Title: Protein MAK16, putative (PF3D7_0203700), Plasmodium falciparum

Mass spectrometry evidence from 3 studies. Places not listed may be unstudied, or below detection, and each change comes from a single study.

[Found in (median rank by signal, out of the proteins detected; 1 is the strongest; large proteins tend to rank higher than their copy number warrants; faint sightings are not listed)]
gametocytes	no. 1100 of 4300 (1 study)
cultured cells	no. 1600 of 3800 (2 studies, 930 to 2200)
asexual blood stage (Plasmodium falciparum with Homo sapiens)	no. 2100 of 5900 (1 study)

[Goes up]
Plasmodium falciparum parasites in cultured human red blood cells, whole cell lysate; GID1 knockout vs wild type: 1.6× (n=5)
Plasmodium falciparum parasites in cultured human red blood cells, whole cell lysate; GID2 knockout vs wild type: 2.4× (n=5)